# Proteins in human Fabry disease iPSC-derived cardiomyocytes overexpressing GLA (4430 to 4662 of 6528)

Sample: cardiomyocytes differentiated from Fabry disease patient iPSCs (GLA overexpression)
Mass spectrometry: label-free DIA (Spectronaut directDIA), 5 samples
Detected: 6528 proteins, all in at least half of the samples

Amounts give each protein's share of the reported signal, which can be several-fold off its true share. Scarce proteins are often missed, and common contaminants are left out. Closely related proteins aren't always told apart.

4430. Voltage-dependent calcium channel subunit alpha-2/delta-2 (CACNA2D2) | 12 ppm
4431. Serine/threonine-protein kinase VRK1 (VRK1) | 12 ppm
4432. Ras-related protein Rab-2B (RAB2B) | 12 ppm
4433. Nuclear receptor subfamily 2 group F member 6 (NR2F6) | 12 ppm
4434. Bromodomain-containing protein 3 (BRD3) | 12 ppm
4435. 2-iminobutanoate/2-iminopropanoate deaminase (RIDA) | 12 ppm
4436. Neprilysin (MME) | 12 ppm
4437. Unconventional myosin-Ie (MYO1E) | 12 ppm
4438. Myeloid differentiation primary response protein MyD88 (MYD88) | 12 ppm
4439. Probable proline--tRNA ligase, mitochondrial (PARS2) | 12 ppm
4440. THO complex subunit 1 (THOC1) | 12 ppm
4441. Transcription initiation factor TFIID subunit 9B (TAF9B) | 12 ppm
4442. CMP-N-acetylneuraminate-beta-galactosamide-alpha-2,3-sialyltransferase 1 (ST3GAL1) | 12 ppm
4443. Mitochondrial ubiquitin ligase activator of NFKB 1 (MUL1) | 12 ppm
4444. HEAT repeat-containing protein 5A (HEATR5A) | 12 ppm
4445. Mitochondrial dicarboxylate carrier (SLC25A10) | 12 ppm
4446. DnaJ homolog subfamily B member 2 (DNAJB2) | 12 ppm
4447. 2-methoxy-6-polyprenyl-1,4-benzoquinol methylase, mitochondrial (COQ5) | 12 ppm
4448. Transmembrane protein 119 (TMEM119) | 12 ppm
4449. Polynucleotide 5'-hydroxyl-kinase NOL9 (NOL9) | 12 ppm
4450. Tetraspanin-9 (TSPAN9) | 12 ppm
4451. Phospholipid-transporting ATPase IH (ATP11A) | 12 ppm
4452. Cerebellar degeneration-related protein 2-like (CDR2L) | 12 ppm
4453. Alpha-amylase 1B (AMY1B/AMY1C/AMY1A) | 12 ppm
4454. Nucleoside diphosphate kinase homolog 7 (NME7) | 12 ppm
4455. Transcription initiation factor IIB (GTF2B) | 12 ppm
4456. Protein mono-ADP-ribosyltransferase PARP4 (PARP4) | 12 ppm
4457. CCR4-NOT transcription complex subunit 10 (CNOT10) | 12 ppm
4458. DNA polymerase subunit gamma-1 (POLG) | 12 ppm
4459. GRB2-associated-binding protein 1 (GAB1) | 12 ppm
4460. CTTNBP2 N-terminal-like protein (CTTNBP2NL) | 12 ppm
4461. Signal-induced proliferation-associated 1-like protein 1 (SIPA1L1) | 12 ppm
4462. tRNA-dihydrouridine(47) synthase [NAD(P)(+)]-like (DUS3L) | 12 ppm
4463. Spermatid perinuclear RNA-binding protein (STRBP) | 12 ppm
4464. Sorting nexin-15 (SNX15) | 12 ppm
4465. B-cell CLL/lymphoma 9-like protein (BCL9L) | 12 ppm
4466. Ran-binding protein 9 (RANBP9) | 12 ppm
4467. Syntaxin-10 (STX10) | 12 ppm
4468. Lysophosphatidylcholine acyltransferase 2 (LPCAT2) | 12 ppm
4469. Glycerol-3-phosphate acyltransferase 4 (GPAT4) | 12 ppm
4470. Cilia- and flagella-associated protein 298 (CFAP298) | 12 ppm
4471. Solute carrier family 2, facilitated glucose transporter member 4 (SLC2A4) | 12 ppm
4472. Nuclear receptor 2C2-associated protein (NR2C2AP) | 12 ppm
4473. Transmembrane anterior posterior transformation protein 1 homolog (TAPT1) | 12 ppm
4474. Rho family-interacting cell polarization regulator 1 (RIPOR1) | 12 ppm
4475. Presenilin-1 (PSEN1) | 12 ppm
4476. Single-stranded DNA-binding protein 4 (SSBP4) | 12 ppm
4477. Arginine-hydroxylase NDUFAF5, mitochondrial (NDUFAF5) | 12 ppm
4478. Rap guanine nucleotide exchange factor 2 (RAPGEF2) | 12 ppm
4479. Protein ELYS (AHCTF1) | 12 ppm
4480. Short-chain dehydrogenase/reductase 3 (DHRS3) | 12 ppm
4481. Testis development-related protein (TDRP) | 12 ppm
4482. Medium-chain acyl-CoA ligase ACSF2, mitochondrial (ACSF2) | 12 ppm
4483. Serine/threonine-protein phosphatase 4 regulatory subunit 2 (PPP4R2) | 12 ppm
4484. Acidic fibroblast growth factor intracellular-binding protein (FIBP) | 12 ppm
4485. Structural maintenance of chromosomes protein 4 (SMC4) | 12 ppm
4486. IgG receptor FcRn large subunit p51 (FCGRT) | 12 ppm
4487. Sodium-dependent multivitamin transporter (SLC5A6) | 12 ppm
4488. Alpha-mannosidase 2C1 (MAN2C1) | 12 ppm
4489. Trafficking protein particle complex subunit 12 (TRAPPC12) | 12 ppm
4490. Peroxynitrite isomerase THAP4 (THAP4) | 12 ppm
4491. General transcription and DNA repair factor IIH helicase subunit XPD (ERCC2) | 12 ppm
4492. Uracil-DNA glycosylase (UNG) | 12 ppm
4493. Vascular cell adhesion protein 1 (VCAM1) | 12 ppm
4494. Microtubule-associated serine/threonine-protein kinase 4 (MAST4) | 12 ppm
4495. Putative RNA-binding protein 15B (RBM15B) | 12 ppm
4496. Homeobox protein Nkx-2.5 (NKX2-5) | 12 ppm
4497. Ubiquitin-like protein 4A (UBL4A) | 12 ppm
4498. Ubiquitin carboxyl-terminal hydrolase MINDY-3 (MINDY3) | 12 ppm
4499. Sodium/potassium-transporting ATPase subunit beta-2 (ATP1B2) | 12 ppm
4500. Translation initiation factor IF-2, mitochondrial (MTIF2) | 12 ppm
4501. Soluble calcium-activated nucleotidase 1 (CANT1) | 12 ppm
4502. Protocadherin beta-2 (PCDHB2) | 12 ppm
4503. Transmembrane protein 179B (TMEM179B) | 12 ppm
4504. Serine/threonine-protein phosphatase 6 regulatory subunit 1 (PPP6R1) | 12 ppm
4505. Dolichol-phosphate mannosyltransferase subunit 3 (DPM3) | 12 ppm
4506. 2-oxoadipate dehydrogenase complex component E1 (DHTKD1) | 12 ppm
4507. E3 ubiquitin-protein transferase RMND5A (RMND5A) | 12 ppm
4508. Lipase maturation factor 1 (LMF1) | 12 ppm
4509. GSK3B-interacting protein (GSKIP) | 12 ppm
4510. Unconventional prefoldin RPB5 interactor 1 (URI1) | 12 ppm
4511. Pre-mRNA-processing factor 39 (PRPF39) | 12 ppm
4512. Mitochondrial peptide methionine sulfoxide reductase (MSRA) | 12 ppm
4513. Fructosamine-3-kinase (FN3K) | 12 ppm
4514. Ectonucleoside triphosphate diphosphohydrolase 4 (ENTPD4) | 12 ppm
4515. Zinc finger C2HC domain-containing protein 1A (ZC2HC1A) | 12 ppm
4516. Mitochondrial import inner membrane translocase subunit Tim29 (TIMM29) | 12 ppm
4517. Leucine-rich repeat protein SHOC-2 (SHOC2) | 11 ppm
4518. Protein PRRC2B (PRRC2B) | 11 ppm
4519. Sugar phosphate exchanger 3 (SLC37A3) | 11 ppm
4520. Rab GTPase-activating protein 1-like (RABGAP1L) | 11 ppm
4521. AP-4 complex subunit beta-1 (AP4B1) | 11 ppm
4522. Nuclear receptor-binding protein 2 (NRBP2) | 11 ppm
4523. Translation factor GUF1, mitochondrial (GUF1) | 11 ppm
4524. Nucleolar protein 14 (NOP14) | 11 ppm
4525. Deoxynucleotidyltransferase terminal-interacting protein 2 (DNTTIP2) | 11 ppm
4526. Tyrosine-protein kinase Fyn (FYN) | 11 ppm
4527. DISP complex protein LRCH3 (LRCH3) | 11 ppm
4528. Glucose-fructose oxidoreductase domain-containing protein 1 (GFOD1) | 11 ppm
4529. Sodium/hydrogen exchanger 1 (SLC9A1) | 11 ppm
4530. PX domain-containing protein kinase-like protein (PXK) | 11 ppm
4531. E3 ubiquitin-protein ligase RNF181 (RNF181) | 11 ppm
4532. Fanconi anemia group I protein (FANCI) | 11 ppm
4533. Exosome complex component CSL4 (EXOSC1) | 11 ppm
4534. E3 ubiquitin-protein ligase AMFR (AMFR) | 11 ppm
4535. Zinc finger ZZ-type and EF-hand domain-containing protein 1 (ZZEF1) | 11 ppm
4536. All trans-polyprenyl-diphosphate synthase PDSS2 (PDSS2) | 11 ppm
4537. Transducin-like enhancer protein 3 (TLE3) | 11 ppm
4538. pre-mRNA 3' end processing protein WDR33 (WDR33) | 11 ppm
4539. Sodium- and chloride-dependent taurine transporter (SLC6A6) | 11 ppm
4540. Secreted frizzled-related protein 5 (SFRP5) | 11 ppm
4541. Mitogen-activated protein kinase 7 (MAPK7) | 11 ppm
4542. Serine/threonine-protein kinase TAO2 (TAOK2) | 11 ppm
4543. Telomeric repeat-binding factor 2-interacting protein 1 (TERF2IP) | 11 ppm
4544. Uncharacterized protein KIAA2013 (KIAA2013) | 11 ppm
4545. UDP-N-acetylhexosamine pyrophosphorylase (UAP1) | 11 ppm
4546. Inositol-tetrakisphosphate 1-kinase (ITPK1) | 11 ppm
4547. SNW domain-containing protein 1 (SNW1) | 11 ppm
4548. BAG family molecular chaperone regulator 5 (BAG5) | 11 ppm
4549. DNA polymerase beta (POLB) | 11 ppm
4550. Late secretory pathway protein AVL9 homolog (AVL9) | 11 ppm
4551. Coiled-coil domain-containing protein 86 (CCDC86) | 11 ppm
4552. Protein PAT1 homolog 1 (PATL1) | 11 ppm
4553. Splicing factor 45 (RBM17) | 11 ppm
4554. Proton-coupled zinc antiporter SLC30A9, mitochondrial (SLC30A9) | 11 ppm
4555. Integrin alpha-8 (ITGA8) | 11 ppm
4556. Probable ribosome biogenesis protein RLP24 (RSL24D1) | 11 ppm
4557. Mesoderm induction early response protein 1 (MIER1) | 11 ppm
4558. Tryptophan--tRNA ligase, mitochondrial (WARS2) | 11 ppm
4559. Protein Wnt-2 (WNT2) | 11 ppm
4560. Protein YIPF1 (YIPF1) | 11 ppm
4561. Lymphokine-activated killer T-cell-originated protein kinase (PBK) | 11 ppm
4562. Protein HIRA (HIRA) | 11 ppm
4563. tRNA (adenine(58)-N(1))-methyltransferase, mitochondrial (TRMT61B) | 11 ppm
4564. PHD and RING finger domain-containing protein 1 (PHRF1) | 11 ppm
4565. Dual specificity protein kinase CLK2 (CLK2) | 11 ppm
4566. Leucine-rich repeat and calponin homology domain-containing protein 4 (LRCH4) | 11 ppm
4567. Ubiquitin-associated domain-containing protein 1 (UBAC1) | 11 ppm
4568. OTU domain-containing protein 4 (OTUD4) | 11 ppm
4569. Zinc finger CCCH-type with G patch domain-containing protein (ZGPAT) | 11 ppm
4570. Spastin (SPAST) | 11 ppm
4571. Motile sperm domain-containing protein 2 (MOSPD2) | 11 ppm
4572. Acyl-coenzyme A diphosphatase NUDT19 (NUDT19) | 11 ppm
4573. Mitogen-activated protein kinase kinase kinase kinase 3 (MAP4K3) | 11 ppm
4574. Sorting nexin-30 (SNX30) | 11 ppm
4575. Growth hormone-inducible transmembrane protein (GHITM) | 11 ppm
4576. Cathepsin L2 (CTSV) | 11 ppm
4577. COUP transcription factor 2 (NR2F2) | 11 ppm
4578. E3 ubiquitin-protein ligase BRE1B (RNF40) | 11 ppm
4579. Rhophilin-2 (RHPN2) | 11 ppm
4580. Exostosin-1 (EXT1) | 11 ppm
4581. Thioredoxin-like protein 4A (TXNL4A) | 11 ppm
4582. Protein phosphatase PTC7 homolog (PPTC7) | 11 ppm
4583. Pre-rRNA-processing protein TSR2 homolog (TSR2) | 11 ppm
4584. Integrin alpha-6 (ITGA6) | 11 ppm
4585. DNA damage-binding protein 2 (DDB2) | 11 ppm
4586. Ras GTPase-activating-like protein IQGAP2 (IQGAP2) | 11 ppm
4587. Trafficking protein particle complex subunit 13 (TRAPPC13) | 11 ppm
4588. Centrosomal protein 43 (CEP43) | 11 ppm
4589. 3-keto-steroid reductase/17-beta-hydroxysteroid dehydrogenase 7 (HSD17B7) | 11 ppm
4590. Ceruloplasmin (CP) | 11 ppm
4591. Brefeldin A-inhibited guanine nucleotide-exchange protein 2 (ARFGEF2) | 11 ppm
4592. Striatin-interacting protein 2 (STRIP2) | 11 ppm
4593. Merlin (NF2) | 11 ppm
4594. Integrator complex subunit 13 (INTS13) | 11 ppm
4595. SRSF protein kinase 1 (SRPK1) | 11 ppm
4596. ATP-dependent RNA helicase DDX54 (DDX54) | 11 ppm
4597. Methionine synthase reductase (MTRR) | 11 ppm
4598. Ragulator complex protein LAMTOR4 (LAMTOR4) | 11 ppm
4599. Lymphoid-specific helicase (HELLS) | 11 ppm
4600. Pre-mRNA-processing factor 17 (CDC40) | 11 ppm
4601. Isoform of Q9C040, Tripartite motif-containing protein 2 (TRIM2) | 11 ppm
4602. Vesicle-associated membrane protein 8 (VAMP8) | 11 ppm
4603. Methylenetetrahydrofolate reductase (NADPH) (MTHFR) | 11 ppm
4604. UPF0690 protein C1orf52 (C1orf52) | 11 ppm
4605. Tyrosine-protein kinase Lyn (LYN) | 11 ppm
4606. WD repeat-containing protein 13 (WDR13) | 11 ppm
4607. Metalloproteinase inhibitor 1 (TIMP1) | 11 ppm
4608. Putative GTP-binding protein 6 (GTPBP6) | 11 ppm
4609. WD repeat-containing protein 41 (WDR41) | 11 ppm
4610. Tripartite motif-containing protein 16 (TRIM16) | 11 ppm
4611. Branched-chain alpha-ketoacid dehydrogenase kinase (BCKDK) | 11 ppm
4612. Integrator complex subunit 11 (INTS11) | 11 ppm
4613. Ras-related protein Rab-43 (RAB43) | 11 ppm
4614. ATPase WRNIP1 (WRNIP1) | 11 ppm
4615. Ankyrin repeat and SAM domain-containing protein 1A (ANKS1A) | 11 ppm
4616. Ubiquinone biosynthesis O-methyltransferase, mitochondrial (COQ3) | 11 ppm
4617. Synergin gamma (SYNRG) | 11 ppm
4618. Pericentriolar material 1 protein (PCM1) | 11 ppm
4619. Tyrosine-protein phosphatase non-receptor type 2 (PTPN2) | 11 ppm
4620. DNA replication complex GINS protein SLD5 (GINS4) | 11 ppm
4621. Caspase activity and apoptosis inhibitor 1 (CAAP1) | 11 ppm
4622. RNA polymerase-associated protein RTF1 homolog (RTF1) | 11 ppm
4623. Sulfide:quinone oxidoreductase, mitochondrial (SQOR) | 11 ppm
4624. RING-type E3 ubiquitin-protein ligase PPIL2 (PPIL2) | 11 ppm
4625. Rapamycin-insensitive companion of mTOR (RICTOR) | 11 ppm
4626. SH3 domain-binding protein 1 (SH3BP1) | 11 ppm
4627. Zinc finger protein 512 (ZNF512) | 11 ppm
4628. DNA repair endonuclease XPF (ERCC4) | 11 ppm
4629. ADP-ribosylation factor-like protein 15 (ARL15) | 11 ppm
4630. Large ribosomal subunit protein mL48 (MRPL48) | 11 ppm
4631. Mediator of RNA polymerase II transcription subunit 10 (MED10) | 11 ppm
4632. Rab9 effector protein with kelch motifs (RABEPK) | 11 ppm
4633. Arsenite methyltransferase (AS3MT) | 11 ppm
4634. Translocating chain-associated membrane protein 2 (TRAM2) | 11 ppm
4635. Atypical kinase COQ8A, mitochondrial (COQ8A) | 11 ppm
4636. Ral GTPase-activating protein subunit beta (RALGAPB) | 11 ppm
4637. Acyl-coenzyme A thioesterase 8 (ACOT8) | 11 ppm
4638. Zinc finger FYVE domain-containing protein 1 (ZFYVE1) | 11 ppm
4639. Serine/threonine-protein phosphatase 2A 56 kDa regulatory subunit beta isoform (PPP2R5B) | 11 ppm
4640. 6-phosphofructo-2-kinase/fructose-2,6-bisphosphatase 2 (PFKFB2) | 11 ppm
4641. Phospholysine phosphohistidine inorganic pyrophosphate phosphatase (LHPP) | 11 ppm
4642. La-related protein 4 (LARP4) | 11 ppm
4643. Thymidylate synthase (TYMS) | 11 ppm
4644. Probable ATP-dependent RNA helicase DDX41 (DDX41) | 11 ppm
4645. Protein ZNRD2 (ZNRD2) | 11 ppm
4646. Membrane-bound glycerophospholipid O-acyltransferase 2 (MBOAT2) | 11 ppm
4647. Golgi pH regulator A (GPR89A/GPR89B) | 11 ppm
4648. Biogenesis of lysosome-related organelles complex 1 subunit 2 (BLOC1S2) | 11 ppm
4649. Serine incorporator 1 (SERINC1) | 11 ppm
4650. Glucose-induced degradation protein 8 homolog (GID8) | 11 ppm
4651. Phosphatidylinositol 3-kinase regulatory subunit beta (PIK3R2) | 11 ppm
4652. Peroxisomal biogenesis factor 19 (PEX19) | 11 ppm
4653. Rho GTPase-activating protein 6 (ARHGAP6) | 11 ppm
4654. Anion exchange protein 2 (SLC4A2) | 11 ppm
4655. Pre-rRNA-processing protein TSR1 homolog (TSR1) | 11 ppm
4656. Isoform of Q9BQE5, Apolipoprotein L2 (APOL2) | 11 ppm
4657. Serine/threonine-protein phosphatase 6 regulatory ankyrin repeat subunit C (ANKRD52) | 11 ppm
4658. Ubiquitin domain-containing protein 2 (UBTD2) | 11 ppm
4659. Trafficking protein particle complex subunit 6B (TRAPPC6B) | 11 ppm
4660. Ubiquitin-conjugating enzyme E2 J1 (UBE2J1) | 11 ppm
4661. Phosphatidylinositol 3-kinase catalytic subunit type 3 (PIK3C3) | 11 ppm
4662. Ferredoxin-2, mitochondrial (FDX2) | 11 ppm